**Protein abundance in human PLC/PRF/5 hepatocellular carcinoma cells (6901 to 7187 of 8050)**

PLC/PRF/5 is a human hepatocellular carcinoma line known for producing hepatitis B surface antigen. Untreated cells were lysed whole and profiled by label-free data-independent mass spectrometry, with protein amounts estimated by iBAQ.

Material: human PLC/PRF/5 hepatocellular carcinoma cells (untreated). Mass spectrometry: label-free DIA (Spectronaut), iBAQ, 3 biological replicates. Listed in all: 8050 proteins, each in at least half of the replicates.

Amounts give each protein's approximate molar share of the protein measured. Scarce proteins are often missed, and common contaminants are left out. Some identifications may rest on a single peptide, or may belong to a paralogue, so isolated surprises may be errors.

| Rank | Symbol | Accession | Protein name | Share (ppm) |
| --- | --- | --- | --- | --- |
| 6901 | SLC11A2 | P49281 | Natural resistance-associated macrophage protein 2 | 0.79 |
| 6902 | MTRF1L | Q9UGC7 | Peptide chain release factor 1-like, mitochondrial | 0.79 |
| 6903 | SIK3 | Q9Y2K2 | Serine/threonine-protein kinase SIK3 | 0.79 |
| 6904 | HOMER3 | Q9NSC5 | Homer protein homolog 3 | 0.79 |
| 6905 | SLC39A6 | Q13433 | Zinc transporter ZIP6 | 0.79 |
| 6906 | BRD1 | O95696 | Bromodomain-containing protein 1 | 0.79 |
| 6907 | MELK | Q14680 | Maternal embryonic leucine zipper kinase | 0.78 |
| 6908 | VCPKMT | Q9H867 | Protein N-lysine methyltransferase METTL21D | 0.78 |
| 6909 | LIN54 | Q6MZP7 | Protein lin-54 homolog | 0.78 |
| 6910 | AKIRIN2 | Q53H80 | Akirin-2 | 0.78 |
| 6911 | KAT2A | Q92830 | Histone acetyltransferase KAT2A | 0.78 |
| 6912 | PCDH9 | Q9HC56 | Protocadherin-9 | 0.77 |
| 6913 | RB1CC1 | Q8TDY2 | RB1-inducible coiled-coil protein 1 | 0.77 |
| 6914 | FOXRED2 | Q8IWF2 | FAD-dependent oxidoreductase domain-containing protein 2 | 0.77 |
| 6915 | A8MVJ9 | A8MVJ9 | Putative histone PARylation factor 1-like | 0.77 |
| 6916 | TECPR1 | Q7Z6L1 | Tectonin beta-propeller repeat-containing protein 1 | 0.77 |
| 6917 | BRF1 | Q92994 | Transcription factor IIIB 90 kDa subunit | 0.77 |
| 6918 | ACBD7 | Q8N6N7 | Acyl-CoA-binding domain-containing protein 7 | 0.77 |
| 6919 | PYROXD1 | Q8WU10 | Pyridine nucleotide-disulfide oxidoreductase domain-containing protein 1 | 0.77 |
| 6920 | C2 | P06681 | Complement C2 | 0.77 |
| 6921 | PLXNA4 | Q9HCM2 | Plexin-A4 | 0.77 |
| 6922 | PTK7 | Q13308 | Inactive tyrosine-protein kinase 7 | 0.77 |
| 6923 | FZD5 | Q13467 | Frizzled-5 | 0.77 |
| 6924 | CLCN3 | P51790 | H(+)/Cl(-) exchange transporter 3 | 0.76 |
| 6925 | UGT2A2 | P0DTE5 | UDP-glucuronosyltransferase 2A2 | 0.76 |
| 6926 | SETD2 | Q9BYW2 | Histone-lysine N-methyltransferase SETD2 | 0.76 |
| 6927 | SECISBP2 | Q96T21 | Selenocysteine insertion sequence-binding protein 2 | 0.76 |
| 6928 | TMEM101 | Q96IK0 | Transmembrane protein 101 | 0.76 |
| 6929 | SLC29A2 | Q14542 | Equilibrative nucleoside transporter 2 | 0.76 |
| 6930 | CEP192 | Q8TEP8 | Centrosomal protein of 192 kDa | 0.76 |
| 6931 | RNF13 | O43567 | E3 ubiquitin-protein ligase RNF13 | 0.76 |
| 6932 | GPC4 | O75487 | Glypican-4 | 0.76 |
| 6933 | PLXNB1 | O43157 | Plexin-B1 | 0.76 |
| 6934 | EMSY | Q7Z589 | BRCA2-interacting transcriptional repressor EMSY | 0.76 |
| 6935 | GALNT6 | Q8NCL4 | Polypeptide N-acetylgalactosaminyltransferase 6 | 0.76 |
| 6936 | C8orf34 | Q49A92 | Uncharacterized protein C8orf34 | 0.75 |
| 6937 | ASPHD1 | Q5U4P2 | Aspartate beta-hydroxylase domain-containing protein 1 | 0.75 |
| 6938 | ID3 | Q02535 | DNA-binding protein inhibitor ID-3 | 0.75 |
| 6939 | COL6A1 | P12109 | Collagen alpha-1(VI) chain | 0.75 |
| 6940 | DNAJB5 | O75953 | DnaJ homolog subfamily B member 5 | 0.75 |
| 6941 | KLHL7 | Q8IXQ5 | Kelch-like protein 7 | 0.75 |
| 6942 | TRMT13 | Q9NUP7 | tRNA:m(4)X modification enzyme TRM13 homolog | 0.75 |
| 6943 | KLHL11 | Q9NVR0 | Kelch-like protein 11 | 0.75 |
| 6944 | CHN1 | P15882 | N-chimaerin | 0.75 |
| 6945 | STRADA | Q7RTN6 | STE20-related kinase adapter protein alpha | 0.75 |
| 6946 | KIF9 | Q9HAQ2 | Kinesin-like protein KIF9 | 0.75 |
| 6947 | DYM | Q7RTS9 | Dymeclin | 0.75 |
| 6948 | BTD | P43251 | Biotinidase | 0.75 |
| 6949 | EVI5 | O60447 | Ecotropic viral integration site 5 protein homolog | 0.75 |
| 6950 | MAP9 | Q49MG5 | Microtubule-associated protein 9 | 0.74 |
| 6951 | LATS1 | O95835 | Serine/threonine-protein kinase LATS1 | 0.74 |
| 6952 | PLXND1 | Q9Y4D7 | Plexin-D1 | 0.74 |
| 6953 | ESPL1 | Q14674 | Separin | 0.74 |
| 6954 | QSER1 | Q2KHR3 | Glutamine and serine-rich protein 1 | 0.74 |
| 6955 | RS1 | O15537 | Retinoschisin | 0.74 |
| 6956 | SLC25A17 | O43808 | Peroxisomal membrane protein PMP34 | 0.74 |
| 6957 | DENND5A | Q6IQ26 | DENN domain-containing protein 5A | 0.74 |
| 6958 | WRAP73 | Q9P2S5 | WD repeat-containing protein WRAP73 | 0.74 |
| 6959 | NOTCH2 | Q04721 | Neurogenic locus notch homolog protein 2 | 0.74 |
| 6960 | SLC25A42 | Q86VD7 | Mitochondrial coenzyme A transporter SLC25A42 | 0.74 |
| 6961 | GGT7 | Q9UJ14 | Glutathione hydrolase 7 | 0.74 |
| 6962 | RYBP | Q8N488 | RING1 and YY1-binding protein | 0.74 |
| 6963 | ATG14 | Q6ZNE5 | Beclin 1-associated autophagy-related key regulator | 0.74 |
| 6964 | VANGL1 | Q8TAA9 | Vang-like protein 1 | 0.73 |
| 6965 | LMTK2 | Q8IWU2 | Serine/threonine-protein kinase LMTK2 | 0.73 |
| 6966 | ORAI1 | Q96D31 | Calcium release-activated calcium channel protein 1 | 0.73 |
| 6967 | SYDE1 | Q6ZW31 | Rho GTPase-activating protein SYDE1 | 0.73 |
| 6968 | IFT140 | Q96RY7 | Intraflagellar transport protein 140 homolog | 0.73 |
| 6969 | PAOX | Q6QHF9 | Peroxisomal N(1)-acetyl-spermine/spermidine oxidase | 0.73 |
| 6970 | TNFSF10 | P50591 | Tumor necrosis factor ligand superfamily member 10 | 0.73 |
| 6971 | CHST3 | Q7LGC8 | Carbohydrate sulfotransferase 3 | 0.73 |
| 6972 | POM121 | Q96HA1 | Nuclear envelope pore membrane protein POM 121 | 0.73 |
| 6973 | NEURL4 | Q96JN8 | Neuralized-like protein 4 | 0.73 |
| 6974 | APBA3 | O96018 | Amyloid-beta A4 precursor protein-binding family A member 3 | 0.73 |
| 6975 | TRAF7 | Q6Q0C0 | E3 ubiquitin-protein ligase TRAF7 | 0.73 |
| 6976 | ETV6 | P41212 | Transcription factor ETV6 | 0.73 |
| 6977 | ATN1 | P54259 | Atrophin-1 | 0.72 |
| 6978 | TSR3 | Q9UJK0 | 18S rRNA aminocarboxypropyltransferase | 0.72 |
| 6979 | STX1A | Q16623 | Syntaxin-1A | 0.72 |
| 6980 | GPS2 | Q13227 | G protein pathway suppressor 2 | 0.72 |
| 6981 | GLCE | O94923 | D-glucuronyl C5-epimerase | 0.72 |
| 6982 | TASOR2 | Q5VWN6 | Protein TASOR 2 | 0.72 |
| 6983 | MGAT5 | Q09328 | Alpha-1,6-mannosylglycoprotein 6-beta-N-acetylglucosaminyltransferase A | 0.72 |
| 6984 | SAMD4A | Q9UPU9 | Protein Smaug homolog 1 | 0.72 |
| 6985 | ZEB2 | O60315 | Zinc finger E-box-binding homeobox 2 | 0.72 |
| 6986 | XYLT2 | Q9H1B5 | Xylosyltransferase 2 | 0.72 |
| 6987 | SNX13 | Q9Y5W8 | Sorting nexin-13 | 0.71 |
| 6988 | EBI3 | Q14213 | Interleukin-27 subunit beta | 0.71 |
| 6989 | MSL1 | Q68DK7 | Male-specific lethal 1 homolog | 0.71 |
| 6990 | MED22 | Q15528 | Mediator of RNA polymerase II transcription subunit 22 | 0.71 |
| 6991 | ZBTB1 | Q9Y2K1 | Zinc finger and BTB domain-containing protein 1 | 0.71 |
| 6992 | ANGPTL4 | Q9BY76 | Angiopoietin-related protein 4 | 0.71 |
| 6993 | PHLDB3 | Q6NSJ2 | Pleckstrin homology-like domain family B member 3 | 0.71 |
| 6994 | PRR14 | Q9BWN1 | Proline-rich protein 14 | 0.71 |
| 6995 | IRF9 | Q00978 | Interferon regulatory factor 9 | 0.71 |
| 6996 | IL17RA | Q96F46 | Interleukin-17 receptor A | 0.71 |
| 6997 | TRAPPC10 | P48553 | Trafficking protein particle complex subunit 10 | 0.71 |
| 6998 | AXL | P30530 | Tyrosine-protein kinase receptor UFO | 0.71 |
| 6999 | SKA3 | Q8IX90 | Spindle and kinetochore-associated protein 3 | 0.71 |
| 7000 | SASH1 | O94885 | SAM and SH3 domain-containing protein 1 | 0.71 |
| 7001 | MIDEAS | Q6PJG2 | Mitotic deacetylase-associated SANT domain protein | 0.7 |
| 7002 | AMOTL2 | Q9Y2J4 | Angiomotin-like protein 2 | 0.7 |
| 7003 | R3HCC1 | Q9Y3T6 | R3H and coiled-coil domain-containing protein 1 | 0.7 |
| 7004 | PET117 | Q6UWS5 | Protein PET117 homolog, mitochondrial | 0.7 |
| 7005 | SKP2 | Q13309 | S-phase kinase-associated protein 2 | 0.7 |
| 7006 | CEP78 | Q5JTW2 | Centrosomal protein of 78 kDa | 0.7 |
| 7007 | CTNNAL1 | Q9UBT7 | Alpha-catulin | 0.7 |
| 7008 | FASTKD1 | Q53R41 | FAST kinase domain-containing protein 1, mitochondrial | 0.7 |
| 7009 | KCTD7 | Q96MP8 | BTB/POZ domain-containing protein KCTD7 | 0.7 |
| 7010 | ABCB1 | P08183 | ATP-dependent translocase ABCB1 | 0.7 |
| 7011 | MGA | Q8IWI9 | MAX gene-associated protein | 0.7 |
| 7012 | DIXDC1 | Q155Q3 | Dixin | 0.7 |
| 7013 | KATNAL1 | Q9BW62 | Katanin p60 ATPase-containing subunit A-like 1 | 0.7 |
| 7014 | DYNLT2B | Q8WW35 | Dynein light chain Tctex-type protein 2B | 0.69 |
| 7015 | POLR3H | Q9Y535 | DNA-directed RNA polymerase III subunit RPC8 | 0.69 |
| 7016 | LAMA1 | P25391 | Laminin subunit alpha-1 | 0.69 |
| 7017 | ARID4A | P29374 | AT-rich interactive domain-containing protein 4A | 0.69 |
| 7018 | PRDM10 | Q9NQV6 | PR domain zinc finger protein 10 | 0.69 |
| 7019 | CAMKMT | Q7Z624 | Calmodulin-lysine N-methyltransferase | 0.69 |
| 7020 | AMBRA1 | Q9C0C7 | Activating molecule in BECN1-regulated autophagy protein 1 | 0.69 |
| 7021 | ZNF629 | Q9UEG4 | Zinc finger protein 629 | 0.69 |
| 7022 | PATZ1 | Q9HBE1 | POZ-, AT hook-, and zinc finger-containing protein 1 | 0.69 |
| 7023 | NPRL3 | Q12980 | GATOR1 complex protein NPRL3 | 0.69 |
| 7024 | AMD1 | P17707 | S-adenosylmethionine decarboxylase proenzyme | 0.69 |
| 7025 | DDHD1 | Q8NEL9 | Phospholipase DDHD1 | 0.68 |
| 7026 | CENPE | Q02224 | Centromere-associated protein E | 0.68 |
| 7027 | KSR1 | Q8IVT5 | Kinase suppressor of Ras 1 | 0.68 |
| 7028 | ATCAY | Q86WG3 | Caytaxin | 0.68 |
| 7029 | SMG6 | Q86US8 | Telomerase-binding protein EST1A | 0.68 |
| 7030 | B4GALT5 | O43286 | Beta-1,4-galactosyltransferase 5 | 0.68 |
| 7031 | SLC5A3 | P53794 | Sodium/myo-inositol cotransporter | 0.68 |
| 7032 | FLT1 | P17948 | Vascular endothelial growth factor receptor 1 | 0.67 |
| 7033 | SRCAP | Q6ZRS2 | Helicase SRCAP | 0.67 |
| 7034 | LPIN1 | Q14693 | Phosphatidate phosphatase LPIN1 | 0.67 |
| 7035 | RRN3 | Q9NYV6 | RNA polymerase I-specific transcription initiation factor RRN3 | 0.67 |
| 7036 | DOLPP1 | Q86YN1 | Dolichyldiphosphatase 1 | 0.67 |
| 7037 | PPM1M | Q96MI6 | Protein phosphatase 1M | 0.67 |
| 7038 | DAB2IP | Q5VWQ8 | Disabled homolog 2-interacting protein | 0.67 |
| 7039 | MEST | Q5EB52 | Mesoderm-specific transcript homolog protein | 0.66 |
| 7040 | NEXN | Q0ZGT2 | Nexilin | 0.66 |
| 7041 | AP4B1 | Q9Y6B7 | AP-4 complex subunit beta-1 | 0.66 |
| 7042 | SETDB1 | Q15047 | Histone-lysine N-methyltransferase SETDB1 | 0.66 |
| 7043 | NEO1 | Q92859 | Neogenin | 0.66 |
| 7044 | SLC25A28 | Q96A46 | Mitoferrin-2 | 0.66 |
| 7045 | WWP2 | O00308 | NEDD4-like E3 ubiquitin-protein ligase WWP2 | 0.66 |
| 7046 | CYP4F11 | Q9HBI6 | Cytochrome P450 4F11 | 0.66 |
| 7047 | RNF123 | Q5XPI4 | E3 ubiquitin-protein ligase RNF123 | 0.66 |
| 7048 | IRS1 | P35568 | Insulin receptor substrate 1 | 0.66 |
| 7049 | RSPRY1 | Q96DX4 | RING finger and SPRY domain-containing protein 1 | 0.66 |
| 7050 | SLC9A8 | Q9Y2E8 | Sodium/hydrogen exchanger 8 | 0.65 |
| 7051 | TSC2 | P49815 | Tuberin | 0.65 |
| 7052 | RAB30 | Q15771 | Ras-related protein Rab-30 | 0.65 |
| 7053 | CRYL1 | Q9Y2S2 | Lambda-crystallin homolog | 0.65 |
| 7054 | ATP7A | Q04656 | Copper-transporting ATPase 1 | 0.65 |
| 7055 | SFR1 | Q86XK3 | Swi5-dependent recombination DNA repair protein 1 homolog | 0.65 |
| 7056 | ALS2 | Q96Q42 | Alsin | 0.64 |
| 7057 | UBN1 | Q9NPG3 | Ubinuclein-1 | 0.64 |
| 7058 | FLRT2 | O43155 | Leucine-rich repeat transmembrane protein FLRT2 | 0.64 |
| 7059 | UVSSA | Q2YD98 | UV-stimulated scaffold protein A | 0.64 |
| 7060 | DLC1 | Q96QB1 | Rho GTPase-activating protein 7 | 0.64 |
| 7061 | TRAF4 | Q9BUZ4 | TNF receptor-associated factor 4 | 0.63 |
| 7062 | TOPAZ1 | Q8N9V7 | Protein TOPAZ1 | 0.63 |
| 7063 | NFIA | Q12857 | Nuclear factor 1 A-type | 0.63 |
| 7064 | ZBTB2 | Q8N680 | Zinc finger and BTB domain-containing protein 2 | 0.63 |
| 7065 | ARHGEF39 | Q8N4T4 | Rho guanine nucleotide exchange factor 39 | 0.63 |
| 7066 | JADE2 | Q9NQC1 | E3 ubiquitin-protein ligase Jade-2 | 0.63 |
| 7067 | PEX12 | O00623 | Peroxisome assembly protein 12 | 0.63 |
| 7068 | WDSUB1 | Q8N9V3 | WD repeat, SAM and U-box domain-containing protein 1 | 0.63 |
| 7069 | PTOV1 | Q86YD1 | Prostate tumor-overexpressed gene 1 protein | 0.63 |
| 7070 | GRB10 | Q13322 | Growth factor receptor-bound protein 10 | 0.63 |
| 7071 | ABRAXAS1 | Q6UWZ7 | BRCA1-A complex subunit Abraxas 1 | 0.63 |
| 7072 | MVB12B | Q9H7P6 | Multivesicular body subunit 12B | 0.63 |
| 7073 | PAQR9 | Q6ZVX9 | Membrane progestin receptor epsilon | 0.62 |
| 7074 | LRRC28 | Q86X40 | Leucine-rich repeat-containing protein 28 | 0.62 |
| 7075 | KBTBD2 | Q8IY47 | Kelch repeat and BTB domain-containing protein 2 | 0.62 |
| 7076 | ULK1 | O75385 | Serine/threonine-protein kinase ULK1 | 0.62 |
| 7077 | KIF1A | Q12756 | Kinesin-like protein KIF1A | 0.62 |
| 7078 | SUV39H1 | O43463 | Histone-lysine N-methyltransferase SUV39H1 | 0.62 |
| 7079 | RAPGEF2 | Q9Y4G8 | Rap guanine nucleotide exchange factor 2 | 0.62 |
| 7080 | COPRS | Q9NQ92 | Coordinator of PRMT5 and differentiation stimulator | 0.62 |
| 7081 | BSDC1 | Q9NW68 | BSD domain-containing protein 1 | 0.62 |
| 7082 | BRCA1 | P38398 | Breast cancer type 1 susceptibility protein | 0.62 |
| 7083 | MOCS1 | Q9NZB8 | Molybdenum cofactor biosynthesis protein 1 | 0.62 |
| 7084 | ARHGAP21 | Q5T5U3 | Rho GTPase-activating protein 21 | 0.62 |
| 7085 | NR2C2 | P49116 | Nuclear receptor subfamily 2 group C member 2 | 0.62 |
| 7086 | NCS1 | P62166 | Neuronal calcium sensor 1 | 0.62 |
| 7087 | STK35 | Q8TDR2 | Serine/threonine-protein kinase 35 | 0.62 |
| 7088 | ARB2A | Q8WUF8 | Cotranscriptional regulator ARB2A | 0.62 |
| 7089 | NEGR1 | Q7Z3B1 | Neuronal growth regulator 1 | 0.61 |
| 7090 | GTF2H5 | Q6ZYL4 | General transcription factor IIH subunit 5 | 0.61 |
| 7091 | PIEZO1 | Q92508 | Piezo-type mechanosensitive ion channel component 1 | 0.61 |
| 7092 | ZNF92 | Q03936 | Zinc finger protein 92 | 0.61 |
| 7093 | NCOA6 | Q14686 | Nuclear receptor coactivator 6 | 0.61 |
| 7094 | ATRN | O75882 | Attractin | 0.61 |
| 7095 | RMI1 | Q9H9A7 | RecQ-mediated genome instability protein 1 | 0.61 |
| 7096 | MEX3D | Q86XN8 | RNA-binding protein MEX3D | 0.61 |
| 7097 | CPE | P16870 | Carboxypeptidase E | 0.6 |
| 7098 | NOSTRIN | Q8IVI9 | Nostrin | 0.6 |
| 7099 | SORCS3 | Q9UPU3 | VPS10 domain-containing receptor SorCS3 | 0.6 |
| 7100 | ATXN1 | P54253 | Ataxin-1 | 0.6 |
| 7101 | ARMC9 | Q7Z3E5 | LisH domain-containing protein ARMC9 | 0.6 |
| 7102 | B4GALNT2 | Q8NHY0 | Beta-1,4 N-acetylgalactosaminyltransferase 2 | 0.6 |
| 7103 | DPP4 | P27487 | Dipeptidyl peptidase 4 | 0.6 |
| 7104 | CBX2 | Q14781 | Chromobox protein homolog 2 | 0.6 |
| 7105 | TANGO6 | Q9C0B7 | Transport and Golgi organization protein 6 homolog | 0.6 |
| 7106 | RBSN | Q9H1K0 | Rabenosyn-5 | 0.6 |
| 7107 | ANKRD13D | Q6ZTN6 | Ankyrin repeat domain-containing protein 13D | 0.59 |
| 7108 | CHSY1 | Q86X52 | Chondroitin sulfate synthase 1 | 0.59 |
| 7109 | POLE2 | P56282 | DNA polymerase epsilon subunit 2 | 0.59 |
| 7110 | COA4 | Q9NYJ1 | Cytochrome c oxidase assembly factor 4 homolog, mitochondrial | 0.59 |
| 7111 | E2F4 | Q16254 | Transcription factor E2F4 | 0.59 |
| 7112 | PAQR8 | Q8TEZ7 | Membrane progestin receptor beta | 0.59 |
| 7113 | CSNK1E | P49674 | Casein kinase I isoform epsilon | 0.59 |
| 7114 | UGT2A3 | Q6UWM9 | UDP-glucuronosyltransferase 2A3 | 0.59 |
| 7115 | CRTC3 | Q6UUV7 | CREB-regulated transcription coactivator 3 | 0.59 |
| 7116 | TMEM86B | Q8N661 | Lysoplasmalogenase TMEM86B | 0.59 |
| 7117 | MINDY1 | Q8N5J2 | Ubiquitin carboxyl-terminal hydrolase MINDY-1 | 0.59 |
| 7118 | CYFIP2 | Q96F07 | Cytoplasmic FMR1-interacting protein 2 | 0.59 |
| 7119 | ARR3 | P36575 | Arrestin-C | 0.58 |
| 7120 | SLC35C2 | Q9NQQ7 | Solute carrier family 35 member C2 | 0.58 |
| 7121 | SLC6A8 | P48029 | Sodium- and chloride-dependent creatine transporter 1 | 0.58 |
| 7122 | ASXL2 | Q76L83 | Putative Polycomb group protein ASXL2 | 0.58 |
| 7123 | PTPN14 | Q15678 | Tyrosine-protein phosphatase non-receptor type 14 | 0.58 |
| 7124 | OXR1 | Q8N573 | Oxidation resistance protein 1 | 0.58 |
| 7125 | ASB6 | Q9NWX5 | Ankyrin repeat and SOCS box protein 6 | 0.58 |
| 7126 | RBM20 | Q5T481 | RNA-binding protein 20 | 0.58 |
| 7127 | PRXL2C | Q7RTV5 | Peroxiredoxin-like 2C | 0.57 |
| 7128 | NKIRAS1 | Q9NYS0 | NF-kappa-B inhibitor-interacting Ras-like protein 1 | 0.57 |
| 7129 | TMEM120B | A0PK00 | Transmembrane protein 120B | 0.57 |
| 7130 | OSGIN1 | Q9UJX0 | Oxidative stress-induced growth inhibitor 1 | 0.57 |
| 7131 | ATAD5 | Q96QE3 | ATPase family AAA domain-containing protein 5 | 0.57 |
| 7132 | GSE1 | Q14687 | Genetic suppressor element 1 | 0.57 |
| 7133 | FIG4 | Q92562 | Polyphosphoinositide phosphatase | 0.56 |
| 7134 | WDR7 | Q9Y4E6 | WD repeat-containing protein 7 | 0.56 |
| 7135 | GGNBP2 | Q9H3C7 | Gametogenetin-binding protein 2 | 0.56 |
| 7136 | CLCN6 | P51797 | H(+)/Cl(-) exchange transporter 6 | 0.56 |
| 7137 | PGAP4 | Q9BRR3 | GPI-N-acetylgalactosamine transferase PGAP4 | 0.56 |
| 7138 | ZBTB21 | Q9ULJ3 | Zinc finger and BTB domain-containing protein 21 | 0.56 |
| 7139 | YEATS2 | Q9ULM3 | YEATS domain-containing protein 2 | 0.55 |
| 7140 | CERCAM | Q5T4B2 | Inactive glycosyltransferase 25 family member 3 | 0.55 |
| 7141 | MARVELD2 | Q8N4S9 | MARVEL domain-containing protein 2 | 0.55 |
| 7142 | ATP1B4 | Q9UN42 | Protein ATP1B4 | 0.55 |
| 7143 | ADAM15 | Q13444 | Disintegrin and metalloproteinase domain-containing protein 15 | 0.55 |
| 7144 | ZNF280C | Q8ND82 | Zinc finger protein 280C | 0.55 |
| 7145 | PDP2 | Q9P2J9 | [Pyruvate dehydrogenase [acetyl-transferring]]-phosphatase 2, mitochondrial | 0.55 |
| 7146 | CGNL1 | Q0VF96 | Cingulin-like protein 1 | 0.55 |
| 7147 | LEG1 | Q6P5S2 | Protein LEG1 homolog | 0.55 |
| 7148 | GCNT4 | Q9P109 | Beta-1,3-galactosyl-O-glycosyl-glycoprotein beta-1,6-N-acetylglucosaminyltransferase 4 | 0.55 |
| 7149 | MGLL | Q99685 | Monoglyceride lipase | 0.55 |
| 7150 | TCTN3 | Q6NUS6 | Tectonic-3 | 0.55 |
| 7151 | MEF2B | Q02080 | Myocyte-specific enhancer factor 2B | 0.55 |
| 7152 | PKNOX1 | P55347 | Homeobox protein PKNOX1 | 0.54 |
| 7153 | CLCN5 | P51795 | H(+)/Cl(-) exchange transporter 5 | 0.54 |
| 7154 | FAM234A | Q9H0X4 | Protein FAM234A | 0.54 |
| 7155 | MAP2 | P11137 | Microtubule-associated protein 2 | 0.54 |
| 7156 | CCDC61 | Q9Y6R9 | Centrosomal protein CCDC61 | 0.54 |
| 7157 | EEF1AKMT1 | Q8WVE0 | EEF1A lysine methyltransferase 1 | 0.54 |
| 7158 | NEIL3 | Q8TAT5 | Endonuclease 8-like 3 | 0.54 |
| 7159 | ANKRD30B | Q9BXX2 | Ankyrin repeat domain-containing protein 30B | 0.54 |
| 7160 | SLX4IP | Q5VYV7 | Protein SLX4IP | 0.54 |
| 7161 | KMT2D | O14686 | Histone-lysine N-methyltransferase 2D | 0.54 |
| 7162 | FBXL8 | Q96CD0 | F-box/LRR-repeat protein 8 | 0.54 |
| 7163 | FOXP4 | Q8IVH2 | Forkhead box protein P4 | 0.54 |
| 7164 | YBX2 | Q9Y2T7 | Y-box-binding protein 2 | 0.54 |
| 7165 | FRY | Q5TBA9 | Protein furry homolog | 0.53 |
| 7166 | SH3TC1 | Q8TE82 | SH3 domain and tetratricopeptide repeat-containing protein 1 | 0.53 |
| 7167 | GIGYF1 | O75420 | GRB10-interacting GYF protein 1 | 0.53 |
| 7168 | PIK3CA | P42336 | Phosphatidylinositol 4,5-bisphosphate 3-kinase catalytic subunit alpha isoform | 0.53 |
| 7169 | CYP2C8 | P10632 | Cytochrome P450 2C8 | 0.53 |
| 7170 | MARCHF7 | Q9H992 | E3 ubiquitin-protein ligase MARCHF7 | 0.53 |
| 7171 | PALM | O75781 | Paralemmin-1 | 0.53 |
| 7172 | SNCB | Q16143 | Beta-synuclein | 0.53 |
| 7173 | TFAP4 | Q01664 | Transcription factor AP-4 | 0.53 |
| 7174 | HERC1 | Q15751 | Probable E3 ubiquitin-protein ligase HERC1 | 0.53 |
| 7175 | MED28 | Q9H204 | Mediator of RNA polymerase II transcription subunit 28 | 0.52 |
| 7176 | FAM89A | Q96GI7 | Protein FAM89A | 0.52 |
| 7177 | SREK1IP1 | Q8N9Q2 | Protein SREK1IP1 | 0.52 |
| 7178 | PKIB | Q9C010 | cAMP-dependent protein kinase inhibitor beta | 0.52 |
| 7179 | JAG1 | P78504 | Protein jagged-1 | 0.52 |
| 7180 | LZTS2 | Q9BRK4 | Leucine zipper putative tumor suppressor 2 | 0.52 |
| 7181 | LHCGR | P22888 | Lutropin-choriogonadotropic hormone receptor | 0.52 |
| 7182 | DNMT3B | Q9UBC3 | DNA (cytosine-5)-methyltransferase 3B | 0.52 |
| 7183 | KLHL12 | Q53G59 | Kelch-like protein 12 | 0.51 |
| 7184 | BCLAF3 | A2AJT9 | BCLAF1 and THRAP3 family member 3 | 0.51 |
| 7185 | SOX9 | P48436 | Transcription factor SOX-9 | 0.51 |
| 7186 | GGACT | Q9BVM4 | Gamma-glutamylaminecyclotransferase | 0.51 |
| 7187 | STARD13 | Q9Y3M8 | StAR-related lipid transfer protein 13 | 0.51 |